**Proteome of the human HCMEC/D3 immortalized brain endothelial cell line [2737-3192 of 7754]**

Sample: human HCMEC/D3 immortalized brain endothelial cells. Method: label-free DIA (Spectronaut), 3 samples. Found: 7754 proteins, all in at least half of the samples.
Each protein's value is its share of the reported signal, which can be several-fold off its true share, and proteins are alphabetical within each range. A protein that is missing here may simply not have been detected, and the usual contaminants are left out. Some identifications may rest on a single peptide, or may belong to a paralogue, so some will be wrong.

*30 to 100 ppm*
• AACS [Q86V21]
• AAMP [Q13685]
• AASDHPPT [Q9NRN7]
• AATF [Q9NY61]
• ABCC1 [P33527]
• ABHD12 [Q8N2K0]
• ABI1 [Q8IZP0]
• ABI3 [Q9P2A4]
• ACAA1 [P09110]
• ACOT1 [Q86TX2]
• ACY1 [Q03154]
• ADGRE5 [P48960]
• AFG2A [Q8NB90]
• AGL [P35573]
• AGPAT1 [Q99943]
• AGPAT3 [Q9NRZ7]
• AHCTF1 [Q8WYP5]
• AHNAK2 [Q8IVF2]
• AIDA [Q96BJ3]
• AKAP13 [Q12802]
• AKAP8 [O43823]
• ALG2 [Q9H553]
• ANKRD37 [Q7Z713]
• AP3M1 [Q9Y2T2]
• APOBEC3C [Q9NRW3]
• APOL2 [Q9BQE5]
• ARFGEF2 [Q9Y6D5]
• ARIH1 [Q9Y4X5]
• ARL1 [P40616]
• ARL2 [P36404]
• ARL2BP [Q9Y2Y0]
• ARMC6 [Q6NXE6]
• ARMC8 [Q8IUR7]
• ARMH3 [Q5T2E6]
• ARPC1A [Q92747]
• ATG5 [Q9H1Y0]
• ATL2 [Q8NHH9]
• ATP13A1 [Q9HD20]
• ATP6AP2 [O75787]
• ATP6V1C1 [P21283]
• ATP6V1F [Q16864]
• ATXN2 [Q99700]
• BABAM2 [Q9NXR7]
• BAIAP2 [Q9UQB8]
• BAK1 [Q16611]
• BIN1 [O00499]
• BLOC1S2 [Q6QNY1]
• BMS1 [Q14692]
• BNIP3 [Q12983]
• BPNT1 [O95861]
• BRD4 [O60885]
• C12orf57 [Q99622]
• CAMK1 [Q14012]
• CANT1 [Q8WVQ1]
• CARM1 [Q86X55]
• CASP4 [P49662]
• CAV2 [P51636]
• CAVIN2 [O95810]
• CC2D1B [Q5T0F9]
• CCS [O14618]
• CD151 [P48509]
• CD58 [P19256]
• CD81 [P60033]
• CDC16 [Q13042]
• CDC40 [O60508]
• CDC42EP1 [Q00587]
• CDC45 [O75419]
• CDH2 [P19022]
• CDK7 [P50613]
• CEBPZ [Q03701]
• CENPE [Q02224]
• CFAP20 [Q9Y6A4]
• CFDP1 [Q9UEE9]
• CHMP3 [Q9Y3E7]
• CIAO2B [Q9Y3D0]
• CLEC14A [Q86T13]
• CLEC16A [Q2KHT3]
• CLIP2 [Q9UDT6]
• CLPP [Q16740]
• CMAS [Q8NFW8]
• CMC1 [Q7Z7K0]
• CMTR1 [Q8N1G2]
• CNOT1 [A5YKK6]
• CNOT9 [Q92600]
• CNRIP1 [Q96F85]
• COA4 [Q9NYJ1]
• COG8 [Q96MW5]
• COMMD3 [Q9UBI1]
• COMMD7 [Q86VX2]
• COX7A2L [O14548]
• CREBBP [Q92793]
• CRIPT [Q9P021]
• CRYAB [P02511]
• CRYZ [Q08257]
• CSNK1A1 [P48729]
• CSTF1 [Q05048]
• CTBP1 [Q13363]
• CTCF [P49711]
• CTDP1 [Q9Y5B0]
• CTSL [P07711]
• CTTNBP2NL [Q9P2B4]
• CUL2 [Q13617]
• CWF19L1 [Q69YN2]
• CXorf38 [Q8TB03]
• CYRIA [Q9H0Q0]
• DAG1 [Q14118]
• DAPK3 [O43293]
• DCK [P27707]
• DDX49 [Q9Y6V7]
• DDX50 [Q9BQ39]
• DDX51 [Q8N8A6]
• DEGS1 [O15121]
• DERL1 [Q9BUN8]
• DHRS4 [Q9BTZ2]
• DHRS7 [Q9Y394]
• DIDO1 [Q9BTC0]
• DLGAP4 [Q9Y2H0]
• DNAJA3 [Q96EY1]
• DNPH1 [O43598]
• DOCK4 [Q8N1I0]
• DOCK7 [Q96N67]
• DOT1L [Q8TEK3]
• DSCC1 [Q9BVC3]
• DSN1 [Q9H410]
• DYNLT1 [P63172]
• EIF2D [P41214]
• EIF4E2 [O60573]
• EMC6 [Q9BV81]
• EML2 [O95834]
• EPB41L1 [Q9H4G0]
• EPS15 [P42566]
• ESF1 [Q9H501]
• EXOC7 [Q9UPT5]
• EXOG [Q9Y2C4]
• FAHD2A [Q96GK7]
• FAM114A2 [Q9NRY5]
• FBXO7 [Q9Y3I1]
• FILIP1L [Q4L180]
• FLYWCH2 [Q96CP2]
• FNTA [P49354]
• FOXRED1 [Q96CU9]
• FTO [Q9C0B1]
• GABPA [Q06546]
• GGT5 [P36269]
• GID8 [Q9NWU2]
• GINS4 [Q9BRT9]
• GIT1 [Q9Y2X7]
• GLMN [Q92990]
• GMDS [O60547]
• GMPR2 [Q9P2T1]
• GOLGA3 [Q08378]
• GOLGA7 [Q7Z5G4]
• GOPC [Q9HD26]
• GPHN [Q9NQX3]
• GRAMD1C [Q8IYS0]
• GSR [P00390]
• GSTM2 [P28161]
• GTF3C5 [Q9Y5Q8]
• HADH [Q16836]
• HDHD5 [Q9BXW7]
• HECTD1 [Q9ULT8]
• HERC4 [Q5GLZ8]
• HEXA [P06865]
• HIP1 [O00291]
• HIP1R [O75146]
• HK2 [P52789]
• HOMER3 [Q9NSC5]
• HRAS [P01112]
• HSPA13 [P48723]
• HSPB8 [Q9UJY1]
• HTATSF1 [O43719]
• HYCC1 [Q9BYI3]
• HYPK [Q9NX55]
• ICAM2 [P13598]
• IDE [P14735]
• IFIT1 [P09914]
• IFT27 [Q9BW83]
• IGFBP4 [P22692]
• IMPDH1 [P20839]
• INPPL1 [O15357]
• INTS3 [Q68E01]
• IRF2BP1 [Q8IU81]
• ISYNA1 [Q9NPH2]
• ITPK1 [Q13572]
• ITPRID2 [P28290]
• KDSR [Q06136]
• KIF22 [Q14807]
• KIF2C [Q99661]
• KIF4A [O95239]
• KIFAP3 [Q92845]
• KLC4 [Q9NSK0]
• KNL1 [Q8NG31]
• KNOP1 [Q1ED39]
• KNTC1 [P50748]
• LDAF1 [Q96B96]
• LDLR [P01130]
• LEMD3 [Q9Y2U8]
• LMO7 [Q8WWI1]
• LRBA [P50851]
• LRP1 [Q07954]
• LYPLA2 [O95372]
• MAGT1 [Q9H0U3]
• MAIP1 [Q8WWC4]
• MAK16 [Q9BXY0]
• MAPRE2 [Q15555]
• MBD2 [Q9UBB5]
• MCAT [Q8IVS2]
• MECR [Q9BV79]
• MED1 [Q15648]
• MED15 [Q96RN5]
• MED16 [Q9Y2X0]
• MFN1 [Q8IWA4]
• MFSD1 [Q9H3U5]
• MICB [Q29980]
• MICOS13 [Q5XKP0]
• MIER1 [Q8N108]
• MMS19 [Q96T76]
• MPG [P29372]
• MRM3 [Q9HC36]
• MRPL27 [Q9P0M9]
• MRPL34 [Q9BQ48]
• MRPL54 [Q6P161]
• MRPS11 [P82912]
• MRPS15 [P82914]
• MRPS16 [Q9Y3D3]
• MRPS2 [Q9Y399]
• MRPS28 [Q9Y2Q9]
• MRPS35 [P82673]
• MRPS9 [P82933]
• MSTO1 [Q9BUK6]
• MT-ND3 [P03897]
• MTARC2 [Q969Z3]
• MTPAP [Q9NVV4]
• MYL9 [P24844]
• MYO1E [Q12965]
• NCBP3 [Q53F19]
• NCOA5 [Q9HCD5]
• NDC80 [O14777]
• NDE1 [Q9NXR1]
• NDFIP2 [Q9NV92]
• NDRG3 [Q9UGV2]
• NDUFAF3 [Q9BU61]
• NDUFB1 [O75438]
• NDUFB2 [O95178]
• NDUFS6 [O75380]
• NDUFS8 [O00217]
• NECTIN2 [Q92692]
• NELFB [Q8WX92]
• NELFCD [Q8IXH7]
• NFIC [P08651]
• NFKB1 [P19838]
• NFS1 [Q9Y697]
• NFU1 [Q9UMS0]
• NIT1 [Q86X76]
• NLE1 [Q9NVX2]
• NLN [Q9BYT8]
• NMD3 [Q96D46]
• NMNAT1 [Q9HAN9]
• NOC2L [Q9Y3T9]
• NOP14 [P78316]
• NR2F2 [P24468]
• NSA2 [O95478]
• NUCB2 [P80303]
• NUDCD3 [Q8IVD9]
• NUDT16 [Q96DE0]
• NUF2 [Q9BZD4]
• NUFIP2 [Q7Z417]
• NUSAP1 [Q9BXS6]
• OCC1 [Q8TAD7]
• OCIAD1 [Q9NX40]
• OCIAD2 [Q56VL3]
• OSBPL11 [Q9BXB4]
• OSBPL9 [Q96SU4]
• OTUD4 [Q01804]
• OXA1L [Q15070]
• OXCT1 [P55809]
• PAIP2 [Q9BPZ3]
• PALS2 [Q9NZW5]
• PAM16 [Q9Y3D7]
• PANK4 [Q9NVE7]
• PAPSS1 [O43252]
• PARN [O95453]
• PAXBP1 [Q9Y5B6]
• PAXX [Q9BUH6]
• PCK2 [Q16822]
• PDCD11 [Q14690]
• PDE6D [O43924]
• PEAK1 [Q9H792]
• PELO [Q9BRX2]
• PHF3 [Q92576]
• PHLDB1 [Q86UU1]
• PIH1D1 [Q9NWS0]
• PIP4K2A [P48426]
• PLPP2 [O43688]
• PLXNA2 [O75051]
• PMM2 [O15305]
• POFUT1 [Q9H488]
• POLA2 [Q14181]
• POLR1B [Q9H9Y6]
• POLR1D [P0DPB6]
• POLR2L [P62875]
• PPCS [Q9HAB8]
• PPFIA1 [Q13136]
• PPIE [Q9UNP9]
• PPIH [O43447]
• PPP1R2 [P41236]
• PPP1R9B [Q96SB3]
• PPP2R5A [Q15172]
• PPP2R5D [Q14738]
• PPT1 [P50897]
• PRC1 [O43663]
• PRKACB [P22694]
• PRKAG1 [P54619]
• PRPF31 [Q8WWY3]
• PRPSAP1 [Q14558]
• PRRC2B [Q5JSZ5]
• PSEN1 [P49768]
• PSMB9 [P28065]
• PSMD10 [O75832]
• PSME4 [Q14997]
• PSMG3 [Q9BT73]
• PSMG4 [Q5JS54]
• PTGES2 [Q9H7Z7]
• PTRH2 [Q9Y3E5]
• PUM1 [Q14671]
• PURA [Q00577]
• PWP2 [Q15269]
• PYCR1 [P32322]
• QDPR [P09417]
• RAB1A [P62820]
• RAB3A [P20336]
• RAB3B [P20337]
• RAB43 [Q86YS6]
• RABGAP1 [Q9Y3P9]
• RABGGTB [P53611]
• RASA1 [P20936]
• RBBP5 [Q15291]
• RBM26 [Q5T8P6]
• RBM27 [Q9P2N5]
• RBM6 [P78332]
• RCCD1 [A6NED2]
• RFT1 [Q96AA3]
• RFTN1 [Q14699]
• RHOT2 [Q8IXI1]
• RMDN3 [Q96TC7]
• RNF114 [Q9Y508]
• RNF126 [Q9BV68]
• RPP14 [O95059]
• RPRD2 [Q5VT52]
• RRAS [P10301]
• RRP15 [Q9Y3B9]
• RSRC1 [Q96IZ7]
• RSRC2 [Q7L4I2]
• RWDD4 [Q6NW29]
• S100A2 [P29034]
• SACM1L [Q9NTJ5]
• SCAF11 [Q99590]
• SCLY [Q96I15]
• SEC62 [Q99442]
• SELENBP1 [Q13228]
• SELENOF [O60613]
• SEPTIN10 [Q9P0V9]
• SH3BP1 [Q9Y3L3]
• SHCBP1 [Q8NEM2]
• SKIC3 [Q6PGP7]
• SLC25A20 [O43772]
• SLC26A2 [P50443]
• SLC29A1 [Q99808]
• SLC44A1 [Q8WWI5]
• SMAP1 [Q8IYB5]
• SMARCD2 [Q92925]
• SMIM20 [Q8N5G0]
• SNAPIN [O95295]
• SNX2 [O60749]
• SNX27 [Q96L92]
• SPG21 [Q9NZD8]
• SPNS1 [Q9H2V7]
• SPOUT1 [Q5T280]
• SPPL2A [Q8TCT8]
• SPR [P35270]
• SPTLC2 [O15270]
• STAT5A [P42229]
• STAU2 [Q9NUL3]
• STX5 [Q13190]
• STXBP2 [Q15833]
• SUN1 [O94901]
• SUPT5H [O00267]
• SYMPK [Q92797]
• SYNJ2BP [P57105]
• TAF2 [Q6P1X5]
• TBC1D4 [O60343]
• TBK1 [Q9UHD2]
• TBL2 [Q9Y4P3]
• TCEA2 [Q15560]
• TERF2IP [Q9NYB0]
• TEX10 [Q9NXF1]
• TFE3 [P19532]
• TGFBR2 [P37173]
• TGOLN2 [O43493]
• THOC2 [Q8NI27]
• TMA16 [Q96EY4]
• TMBIM1 [Q969X1]
• TMED1 [Q13445]
• TMEM167A [Q8TBQ9]
• TMEM69 [Q5SWH9]
• TMEM87A [Q8NBN3]
• TMOD1 [P28289]
• TMTC3 [Q6ZXV5]
• TOLLIP [Q9H0E2]
• TOMM5 [Q8N4H5]
• TRADD [Q15628]
• TRAF2 [Q12933]
• TRAM1 [Q15629]
• TRAM2 [Q15035]
• TRIM3 [O75382]
• TRIO [O75962]
• TRMT6 [Q9UJA5]
• TRUB1 [Q8WWH5]
• TUBGCP2 [Q9BSJ2]
• TUT7 [Q5VYS8]
• UBE2D1 [P51668]
• UBE2G1 [P62253]
• UBE2H [P62256]
• UBE2L6 [O14933]
• UBE2Q1 [Q7Z7E8]
• UBXN7 [O94888]
• USP3 [Q9Y6I4]
• USP47 [Q96K76]
• UTP20 [O75691]
• VPS28 [Q9UK41]
• VPS39 [Q96JC1]
• VPS45 [Q9NRW7]
• VRK1 [Q99986]
• VRK2 [Q86Y07]
• VWF [P04275]
• WDR11 [Q9BZH6]
• WDR3 [Q9UNX4]
• WDR33 [Q9C0J8]
• WDR4 [P57081]
• WDR44 [Q5JSH3]
• WDR75 [Q8IWA0]
• WFS1 [O76024]
• WTAP [Q15007]
• XIRP2 [A4UGR9]
• XPOT [O43592]
• XRCC1 [P18887]
• YAF2 [Q8IY57]
• YME1L1 [Q96TA2]
• ZC3H7B [Q9UGR2]
• ZC3HC1 [Q86WB0]
• ZCCHC8 [Q6NZY4]
• ZMPSTE24 [O75844]
• ZNF140 [P52738]
• ZNF512 [Q96ME7]
• ZNF706 [Q9Y5V0]
• ZNF830 [Q96NB3]